**Stress granule proximity proteome versus general cytoplasm in arsenate-stressed human U2OS cells treated with QUMA-1**

U2OS osteosarcoma cells expressing inducible APEX fused to the stress granule scaffold G3BP1, or to a nuclear export signal as a cytoplasmic reference, were treated with QUMA-1 before sodium arsenate stress. QUMA-1 is a fluorescent probe that binds RNA G-quadruplexes, folded guanine-rich RNA structures thought to help assemble stress granules, and is used here to sequester them. APEX biotinylated nearby proteins after addition of biotin-phenol and hydrogen peroxide. The labelled proteins were pulled down with streptavidin and compared between the two baits by label-free quantification.

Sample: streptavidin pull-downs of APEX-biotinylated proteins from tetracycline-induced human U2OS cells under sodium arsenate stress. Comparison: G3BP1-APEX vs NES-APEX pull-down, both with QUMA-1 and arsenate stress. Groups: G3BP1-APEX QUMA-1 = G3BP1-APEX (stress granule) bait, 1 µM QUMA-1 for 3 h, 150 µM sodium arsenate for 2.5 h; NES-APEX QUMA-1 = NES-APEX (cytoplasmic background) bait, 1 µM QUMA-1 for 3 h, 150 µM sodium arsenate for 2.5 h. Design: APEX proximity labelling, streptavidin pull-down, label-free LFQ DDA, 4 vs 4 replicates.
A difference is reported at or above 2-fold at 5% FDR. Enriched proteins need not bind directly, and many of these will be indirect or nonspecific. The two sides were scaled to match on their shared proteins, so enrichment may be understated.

Of 2886 proteins tested, 261 were enriched.

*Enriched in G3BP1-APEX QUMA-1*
- Heterogeneous nuclear ribonucleoproteins A2/B1 (HNRNPA2B1) — 19×, q=7e-08
- Heterogeneous nuclear ribonucleoprotein D-like (HNRNPDL) — 15×, q=7e-08
- Heterogeneous nuclear ribonucleoprotein H3 (HNRNPH3) — 13×, q=4e-05
- Ras GTPase-activating protein-binding protein 1 (G3BP1) — 12×, q=3e-07
- RNA-binding protein FUS (FUS) — 12×, q=2e-06
- Zinc finger CCHC domain-containing protein 3 (ZCCHC3) — 10×, q=1e-06
- Ubiquitin carboxyl-terminal hydrolase 14 (USP14) — 10×, q=7e-08
- DAZ-associated protein 1 (DAZAP1) — 9.7×, q=6e-06
- Transcription regulator protein BACH1 (BACH1) — 9.4×, q=2e-06
- Ubiquitin-associated protein 2-like (UBAP2L) — 8.7×, q=5e-07
- TATA-binding protein-associated factor 2N (TAF15) — 8.6×, q=8e-07
- Heterogeneous nuclear ribonucleoprotein H2 (HNRNPH2) — 8.6×, q=6e-06
- Heterogeneous nuclear ribonucleoprotein A/B (HNRNPAB) — 8.3×, q=1e-06
- YTH domain-containing family protein 3 (YTHDF3) — 8.2×, q=6e-07
- Dihydrolipoyllysine-residue succinyltransferase component of 2-oxoglutarate dehydrogenase complex, mitochondrial (DLST) — 8.1×, q=6e-05
- Heterogeneous nuclear ribonucleoprotein R (HNRNPR) — 8.1×, q=0.0002
- RNA-binding protein Raly (RALY) — 8×, q=0.0007
- Eukaryotic translation initiation factor 4 gamma 3 (EIF4G3) — 7.6×, q=0.0002
- Pericentrin (PCNT) — 7.4×, q=0.0001
- RNA-binding protein EWS (EWSR1) — 6.9×, q=8e-06
- Nucleolysin TIAR (TIAL1) — 6.5×, q=5e-05
- Alpha-crystallin B chain (CRYAB) — 6.1×, q=0.0001
- RNA transcription, translation and transport factor protein (RTRAF) — 6.1×, q=0.002
- Protein LSM12 (LSM12) — 6×, q=0.0005
- Protein RCC2 (RCC2) — 5.9×, q=4e-06
- Protein LSM14 homolog A (LSM14A) — 5.6×, q=0.0002
- Meiosis regulator and mRNA stability factor 1 (MARF1) — 5.5×, q=0.0009
- Insulin-like growth factor 2 mRNA-binding protein 3 (IGF2BP3) — 5.5×, q=0.0002
- Caprin-1 (CAPRIN1) — 5.3×, q=2e-06
- RNA-binding protein FXR2 (FXR2) — 5.3×, q=8e-07
- Heterogeneous nuclear ribonucleoprotein D0 (HNRNPD) — 5.3×, q=1e-06
- Protein mono-ADP-ribosyltransferase PARP12 (PARP12) — 5.3×, q=0.001
- Protein arginine N-methyltransferase 1 (PRMT1) — 5.1×, q=0.0002
- Heterogeneous nuclear ribonucleoprotein A1 (HNRNPA1/HNRNPA1L2) — 5.1×, q=1e-06
- Cytotoxic granule associated RNA binding protein TIA1 (TIA1) — 5.1×, q=1e-05
- Poly(A) RNA polymerase, mitochondrial (MTPAP) — 5×, q=0.003
- Heterogeneous nuclear ribonucleoprotein A3 (HNRNPA3) — 4.8×, q=3e-06
- RNA-binding motif, single-stranded-interacting protein 2 (RBMS2) — 4.8×, q=5e-05
- H/ACA ribonucleoprotein complex subunit DKC1 (DKC1) — 4.8×, q=1e-05
- Thymidylate synthase (TYMS) — 4.7×, q=5e-07
- Phosphatidylserine synthase 1 (PTDSS1) — 4.7×, q=0.002
- YTH domain-containing family protein 1 (YTHDF1) — 4.5×, q=3e-06
- Heterogeneous nuclear ribonucleoproteins C1/C2 (HNRNPC) — 4.5×, q=0.001
- Eukaryotic initiation factor 4A-I (EIF4A1) — 4.5×, q=3e-05
- Cold-inducible RNA-binding protein (CIRBP) — 4.4×, q=4e-06
- Heterogeneous nuclear ribonucleoprotein H (HNRNPH1) — 4.4×, q=7e-05
- YTH domain-containing family protein 2 (YTHDF2) — 4.4×, q=3e-06
- Mitochondrial inner membrane m-AAA protease component AFG3L2 (AFG3L2) — 4.3×, q=0.0001
- CUGBP Elav-like family member 1 (CELF1) — 4.2×, q=2e-06
- Prostaglandin E synthase 3 (PTGES3) — 4.2×, q=0.002
- RNA-binding protein 38 (RBM38/RBM24) — 4.2×, q=0.0004
- Heterochromatin protein 1-binding protein 3 (HP1BP3) — 4.2×, q=2e-05
- Helicase MOV-10 (MOV10) — 4.2×, q=7e-07
- Nucleolar protein 56 (NOP56) — 4.1×, q=0.002
- Reticulocalbin-1 (RCN1) — 4.1×, q=0.004
- ATP-dependent RNA helicase DDX3X (DDX3X/DDX3Y) — 4×, q=3e-05
- Roquin-1 (RC3H1) — 4×, q=0.0002
- Interleukin enhancer-binding factor 2 (ILF2) — 3.9×, q=0.0009
- Y-box-binding protein 3 (YBX3) — 3.9×, q=3e-05
- RNA-binding motif, single-stranded-interacting protein 3 (RBMS3) — 3.9×, q=0.0006
- RNA-binding motif protein, X chromosome (RBMX) — 3.9×, q=0.003
- Protocadherin Fat 1 (FAT1) — 3.9×, q=0.0003
- RNA-binding motif, single-stranded-interacting protein 1 (RBMS1) — 3.8×, q=1e-06
- Ubiquitin carboxyl-terminal hydrolase 10 (USP10) — 3.8×, q=7e-06
- ADP-ribosylation factor 4 (ARF4) — 3.8×, q=0.0008
- Molybdopterin synthase catalytic subunit (MOCS2) — 3.7×, q=0.0004
- RNA-binding protein FXR1 (FXR1) — 3.7×, q=1e-06
- Inhibitor of nuclear factor kappa-B kinase subunit alpha (CHUK) — 3.6×, q=0.003
- Heterogeneous nuclear ribonucleoprotein Q (SYNCRIP) — 3.6×, q=2e-05
- Y-box-binding protein 1 (YBX1) — 3.6×, q=2e-05
- Pumilio homolog 1 (PUM1) — 3.6×, q=7e-07
- FMR1-interacting protein NUFIP2 (NUFIP2) — 3.6×, q=1e-06
- Heterogeneous nuclear ribonucleoprotein U-like protein 1 (HNRNPUL1) — 3.6×, q=1e-06
- Mapk-regulated corepressor-interacting protein 1 (MCRIP1) — 3.6×, q=2e-05
- Cyclin-dependent kinase 6 (CDK6) — 3.6×, q=8e-05
- Ataxin-2-like protein (ATXN2L) — 3.5×, q=1e-06
- Insulin-like growth factor 2 mRNA-binding protein 2 (IGF2BP2) — 3.5×, q=5e-06
- Polyadenylate-binding protein 4 (PABPC4) — 3.4×, q=9e-06
- 2'-5'-oligoadenylate synthase 3 (OAS3) — 3.4×, q=0.002
- Protein SON (SON) — 3.4×, q=0.02
- Peflin (PEF1) — 3.3×, q=0.001
- Sacsin (SACS) — 3.3×, q=4e-05
- Protein transport protein Sec61 subunit alpha isoform 1 (SEC61A1/SEC61A2) — 3.3×, q=9e-06
- Probable ATP-dependent RNA helicase DDX6 (DDX6) — 3.3×, q=2e-05
- E3 ubiquitin-protein ligase TRAF7 (TRAF7) — 3.3×, q=0.0005
- Large ribosomal subunit protein eL30 (RPL30) — 3.3×, q=4e-05
- Serine/arginine-rich splicing factor 1 (SRSF1) — 3.3×, q=0.0001
- E3 ubiquitin-protein ligase listerin (LTN1) — 3.3×, q=0.005
- Protein mono-ADP-ribosyltransferase PARP9 (PARP9) — 3.3×, q=7e-06
- Heterogeneous nuclear ribonucleoprotein F (HNRNPF) — 3.2×, q=3e-05
- RNA-binding protein 3 (RBM3) — 3.2×, q=2e-05
- Programmed cell death protein 6 (PDCD6) — 3.2×, q=8e-05
- RNA-binding protein Musashi homolog 2 (MSI2) — 3.2×, q=2e-05
- dCTP pyrophosphatase 1 (DCTPP1) — 3.2×, q=2e-05
- La-related protein 4 (LARP4) — 3.1×, q=3e-06
- Trinucleotide repeat-containing gene 6A protein (TNRC6A) — 3.1×, q=2e-05
- Nucleolar RNA helicase 2 (DDX21) — 3.1×, q=0.0003
- S-phase kinase-associated protein 1 (SKP1) — 3.1×, q=9e-05
- Protein mono-ADP-ribosyltransferase PARP10 (PARP10) — 3.1×, q=8e-05
- R3H domain-containing protein 2 (R3HDM2) — 3.1×, q=0.0004
- Eukaryotic translation initiation factor 3 subunit L (EIF3L) — 3.1×, q=0.0006
- Far upstream element-binding protein 3 (FUBP3) — 3.1×, q=2e-06
- Eukaryotic peptide chain release factor GTP-binding subunit ERF3B (GSPT2) — 3.1×, q=0.003
- Zinc finger protein RFP (TRIM27) — 3.1×, q=7e-05
- Protein argonaute-2 (AGO2) — 3.1×, q=1e-06
- Interleukin enhancer-binding factor 3 (ILF3) — 3×, q=8e-05
- Cystathionine beta-synthase (CBS) — 3×, q=5e-05
- Ubiquitin-associated protein 2 (UBAP2) — 3×, q=4e-06
- Fragile X messenger ribonucleoprotein 1 (FMR1) — 3×, q=4e-06
- Nucleophosmin (NPM1) — 3×, q=0.0004
- Glucosamine-6-phosphate deaminase 1 (GNPDA1) — 2.9×, q=0.004
- c-Myc-binding protein (MYCBP) — 2.9×, q=0.0006
- LINE-1 retrotransposable element ORF1 protein (L1RE1) — 2.9×, q=3e-05
- Protein FAM98A (FAM98A) — 2.9×, q=5e-06
- Cytoplasmic polyadenylation element-binding protein 4 (CPEB4) — 2.9×, q=0.002
- Torsin-4A (TOR4A) — 2.9×, q=0.001
- Serine-threonine kinase receptor-associated protein (STRAP) — 2.9×, q=0.0004
- Sequestosome-1 (SQSTM1) — 2.8×, q=7e-05
- RNA-binding protein MEX3A (MEX3A) — 2.8×, q=7e-05
- Eukaryotic translation elongation factor 1 epsilon-1 (EEF1E1) — 2.8×, q=0.0003
- Thioredoxin (TXN) — 2.8×, q=0.0005
- Pumilio homolog 2 (PUM2) — 2.8×, q=2e-06
- Dihydrolipoyllysine-residue acetyltransferase component of pyruvate dehydrogenase complex, mitochondrial (DLAT) — 2.8×, q=0.04
- Transcription factor RelB (RELB) — 2.8×, q=5e-06
- Pre-mRNA-processing factor 19 (PRPF19) — 2.8×, q=0.0003
- Peroxiredoxin-6 (PRDX6) — 2.8×, q=0.005
- CCHC-type zinc finger nucleic acid binding protein (CNBP) — 2.8×, q=7e-05
- Eukaryotic translation initiation factor 4H (EIF4H) — 2.8×, q=0.0003
- Protein mono-ADP-ribosyltransferase PARP4 (PARP4) — 2.8×, q=0.0001
- Ribosomal L1 domain-containing protein 1 (RSL1D1) — 2.8×, q=6e-05
- BAG family molecular chaperone regulator 2 (BAG2) — 2.7×, q=2e-05
- 3'-5' exoribonuclease HELZ2 (HELZ2) — 2.7×, q=1e-05
- mRNA-decapping enzyme 1A (DCP1A) — 2.7×, q=3e-05
- 5'-AMP-activated protein kinase subunit gamma-1 (PRKAG1) — 2.7×, q=2e-05
- RNA-binding protein Musashi homolog 1 (MSI1) — 2.7×, q=0.0002
- Small ribosomal subunit protein RACK1 (RACK1) — 2.7×, q=4e-05
- Far upstream element-binding protein 1 (FUBP1) — 2.7×, q=6e-05
- Polypyrimidine tract-binding protein 1 (PTBP1) — 2.7×, q=6e-06
- Eukaryotic translation initiation factor 4B (EIF4B) — 2.7×, q=0.0001
- E3 ubiquitin-protein ligase DTX3L (DTX3L) — 2.6×, q=6e-06
- Proteasome subunit alpha type-5 (PSMA5) — 2.6×, q=9e-05
- Protein mono-ADP-ribosyltransferase PARP14 (PARP14) — 2.6×, q=3e-05
- Eukaryotic translation initiation factor 3 subunit M (EIF3M) — 2.6×, q=0.006
- Pachytene checkpoint protein 2 homolog (TRIP13) — 2.6×, q=0.007
- Probable cytosolic iron-sulfur protein assembly protein CIAO1 (CIAO1) — 2.6×, q=0.0003
- ATP-dependent RNA helicase DDX1 (DDX1) — 2.6×, q=0.002
- Protein Mis18-alpha (MIS18A) — 2.6×, q=0.003
- RRP12-like protein (RRP12) — 2.6×, q=7e-05
- Eukaryotic peptide chain release factor GTP-binding subunit ERF3A (GSPT1) — 2.5×, q=0.0001
- Heterogeneous nuclear ribonucleoprotein K (HNRNPK) — 2.5×, q=0.0002
- NF-kappa-B inhibitor epsilon (NFKBIE) — 2.5×, q=0.01
- Signal transducer and activator of transcription 6 (STAT6) — 2.5×, q=0.0009
- Pseudouridylate synthase 1 homolog (PUS1) — 2.5×, q=0.03
- Nucleolar protein 58 (NOP58) — 2.5×, q=0.006
- Ubiquitin-like protein 5 (UBL5) — 2.5×, q=0.03
- ADP-ribosylation factor 1 (ARF1/ARF3) — 2.5×, q=0.04
- Protein argonaute-3 (AGO3) — 2.5×, q=2e-05
- Large ribosomal subunit protein uL15m (MRPL15) — 2.5×, q=0.0003
- Eukaryotic translation initiation factor 2 subunit 2 (EIF2S2) — 2.5×, q=0.0009
- Exportin-1 (XPO1) — 2.5×, q=0.002
- Poly(rC)-binding protein 2 (PCBP2) — 2.5×, q=0.0007
- Mitochondrial-processing peptidase subunit beta (PMPCB) — 2.5×, q=0.009
- Eukaryotic translation initiation factor 4E (EIF4E) — 2.4×, q=0.0002
- Ribonuclease inhibitor (RNH1) — 2.4×, q=0.0003
- tRNA methyltransferase 10 homolog C (TRMT10C) — 2.4×, q=0.0007
- Transgelin (TAGLN) — 2.4×, q=0.01
- Polyadenylate-binding protein 1 (PABPC1) — 2.4×, q=7e-06
- Small ribosomal subunit protein uS9m (MRPS9) — 2.4×, q=0.007
- Small ribosomal subunit protein eS10 (RPS10) — 2.4×, q=3e-05
- Serine/threonine-protein phosphatase CPPED1 (CPPED1) — 2.4×, q=0.0008
- NADH-ubiquinone oxidoreductase 75 kDa subunit, mitochondrial (NDUFS1) — 2.4×, q=0.004
- F-box/LRR-repeat protein 18 (FBXL18) — 2.4×, q=0.0005
- ATP-dependent RNA helicase A (DHX9) — 2.4×, q=0.0002
- Cell division cycle protein 20 homolog (CDC20) — 2.4×, q=7e-05
- Jupiter microtubule associated homolog 2 (JPT2) — 2.3×, q=0.0009
- TNF receptor-associated factor 2 (TRAF2) — 2.3×, q=9e-05
- Eukaryotic translation initiation factor 3 subunit H (EIF3H) — 2.3×, q=0.0003
- Nucleolin (NCL) — 2.3×, q=0.0005
- Fibronectin type III domain-containing protein 3B (FNDC3B) — 2.3×, q=0.003
- Calcium-regulated heat-stable protein 1 (CARHSP1) — 2.3×, q=0.0005
- SPATS2-like protein (SPATS2L) — 2.3×, q=3e-05
- CCR4-NOT transcription complex subunit 7 (CNOT7) — 2.3×, q=0.003
- Ataxin-2 (ATXN2) — 2.3×, q=1e-05
- Copine-3 (CPNE3) — 2.3×, q=0.004
- Polyadenylate-binding protein-interacting protein 1 (PAIP1) — 2.3×, q=0.002
- Importin-7 (IPO7) — 2.3×, q=0.0008
- Complement component 1 Q subcomponent-binding protein, mitochondrial (C1QBP) — 2.3×, q=0.006
- Interferon-induced helicase C domain-containing protein 1 (IFIH1) — 2.2×, q=0.008
- Polypyrimidine tract-binding protein 3 (PTBP3) — 2.2×, q=0.005
- Epidermal growth factor receptor substrate 15 (EPS15) — 2.2×, q=0.0002
- Transportin-1 (TNPO1) — 2.2×, q=9e-05
- Large ribosomal subunit protein eL14 (RPL14) — 2.2×, q=0.0004
- Oxysterol-binding protein-related protein 9 (OSBPL9) — 2.2×, q=0.003
- Glycogen phosphorylase, brain form (PYGB) — 2.2×, q=3e-05
- Muscleblind-like protein 1 (MBNL1) — 2.2×, q=0.0002
- R3H domain-containing protein 1 (R3HDM1) — 2.2×, q=0.001
- Large ribosomal subunit protein uL4m (MRPL4) — 2.2×, q=0.0009
- Small ribosomal subunit protein eS26 (RPS26/RPS26P11) — 2.2×, q=0.002
- Kelch-like protein 18 (KLHL18) — 2.2×, q=0.004
- Zinc finger CCCH domain-containing protein 7A (ZC3H7A) — 2.2×, q=0.0002
- Cleavage and polyadenylation specificity factor subunit 5 (NUDT21) — 2.2×, q=0.0005
- Cytosolic Fe-S cluster assembly factor NUBP1 (NUBP1) — 2.2×, q=0.001
- Protein PRRC2C (PRRC2C) — 2.2×, q=1e-05
- Eukaryotic translation initiation factor 4 gamma 1 (EIF4G1) — 2.2×, q=8e-05
- Nitric oxide synthase-interacting protein (NOSIP) — 2.2×, q=0.0005
- PAN2-PAN3 deadenylation complex catalytic subunit PAN2 (PAN2) — 2.2×, q=0.001
- Small nuclear ribonucleoprotein Sm D1 (SNRPD1) — 2.2×, q=0.0002
- Sphingomyelin phosphodiesterase 4 (SMPD4) — 2.2×, q=0.0005
- Vacuolar protein sorting-associated protein 37C (VPS37C) — 2.2×, q=0.01
- Rho GTPase-activating protein SYDE1 (SYDE1) — 2.2×, q=0.005
- Small nuclear ribonucleoprotein-associated protein N (SNRPN/SNRPB) — 2.2×, q=0.002
- Erythroid differentiation-related factor 1 (EDRF1) — 2.2×, q=0.009
- Tetratricopeptide repeat protein 27 (TTC27) — 2.2×, q=7e-05
- Putative ATP-dependent RNA helicase DHX57 (DHX57) — 2.2×, q=0.002
- ATP-dependent DNA/RNA helicase DHX36 (DHX36) — 2.2×, q=0.0001
- Ubiquitin carboxyl-terminal hydrolase 16 (USP16) — 2.2×, q=5e-05
- Structural maintenance of chromosomes protein 3 (SMC3) — 2.2×, q=0.0001
- Acireductone dioxygenase (ADI1) — 2.2×, q=0.0006
- Peroxiredoxin-1 (PRDX1) — 2.1×, q=0.002
- Cysteine and glycine-rich protein 1 (CSRP1) — 2.1×, q=0.0003
- Stromal membrane-associated protein 2 (SMAP2) — 2.1×, q=0.002
- Protein deacetylase HDAC6 (HDAC6) — 2.1×, q=0.005
- Inosine triphosphate pyrophosphatase (ITPA) — 2.1×, q=0.003
- Chromobox protein homolog 3 (CBX3) — 2.1×, q=0.02
- Ribosomal biogenesis protein LAS1L (LAS1L) — 2.1×, q=0.004
- Probable helicase with zinc finger domain (HELZ) — 2.1×, q=8e-05
- Serine/threonine-protein kinase SMG1 (SMG1) — 2.1×, q=0.0005
- Regulator of nonsense transcripts 1 (UPF1) — 2.1×, q=7e-05
- Translation initiation factor eIF2B subunit gamma (EIF2B3) — 2.1×, q=0.0007
- Protein PAT1 homolog 1 (PATL1) — 2.1×, q=0.0002
- ELAV-like protein 1 (ELAVL1) — 2.1×, q=0.0002
- MMS19 nucleotide excision repair protein homolog (MMS19) — 2.1×, q=0.0007
- A-kinase anchor protein 8-like (AKAP8L) — 2.1×, q=0.003
- Staphylococcal nuclease domain-containing protein 1 (SND1) — 2.1×, q=1e-05
- Tubulin alpha-1C chain (TUBA1C) — 2.1×, q=0.04
- mRNA-decapping enzyme 1B (DCP1B) — 2.1×, q=0.0005
- Kinesin-like protein KIF2A (KIF2A) — 2.1×, q=0.005
- Constitutive coactivator of PPAR-gamma-like protein 1 (FAM120A) — 2×, q=0.0005
- Procollagen-lysine,2-oxoglutarate 5-dioxygenase 1 (PLOD1) — 2×, q=0.0004
- Receptor-interacting serine/threonine-protein kinase 1 (RIPK1) — 2×, q=0.005
- Mini-chromosome maintenance complex-binding protein (MCMBP) — 2×, q=0.0004
- Translation initiation factor eIF2B subunit epsilon (EIF2B5) — 2×, q=0.0005
- Protein LSM14 homolog B (LSM14B) — 2×, q=0.0004
- Pyruvate dehydrogenase E1 component subunit beta, mitochondrial (PDHB) — 2×, q=0.02
- HEAT repeat-containing protein 6 (HEATR6) — 2×, q=0.02

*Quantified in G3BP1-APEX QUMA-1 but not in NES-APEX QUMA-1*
- Insulin-like growth factor 2 mRNA-binding protein 1 (IGF2BP1) — 4/4 replicates
- TNF receptor-associated factor 1 (TRAF1) — 4/4 replicates
- DNA dC->dU-editing enzyme APOBEC-3B (APOBEC3B) — 4/4 replicates
- Probable E3 ubiquitin-protein ligase TRIML2 (TRIML2) — 4/4 replicates
- HAUS augmin-like complex subunit 3 (HAUS3) — 4/4 replicates
- CCN family member 2 (CCN2) — 4/4 replicates
- Cytochrome c oxidase subunit NDUFA4 (NDUFA4) — 4/4 replicates
- Signal peptide peptidase (HM13) — 4/4 replicates
- Phosphatidate phosphatase LPIN2 (LPIN2) — 4/4 replicates
- Twinkle mtDNA helicase (TWNK) — 4/4 replicates
- Melanoma-associated antigen 10 (MAGEA10) — 4/4 replicates
- WD repeat-containing protein 19 (WDR19) — 4/4 replicates
- Signal peptidase complex subunit 1 (SPCS1) — 4/4 replicates
- Putative E3 ubiquitin-protein ligase UNKL (UNKL) — 4/4 replicates
- DNA endonuclease RBBP8 (RBBP8) — 4/4 replicates
- Tensin-2 (TNS2) — 4/4 replicates

Enriched proteins are dominated by stress granule and RNA-binding factors: hnRNP family members, FUS, TAF15, EWSR1, UBAP2L, CAPRIN1, TIAR (TIAL1), LSM14A and DDX3X, with G3BP1 itself strongly enriched. Proximity labelling captures neighbours of the bait, so not every enriched protein need reside inside the granule core.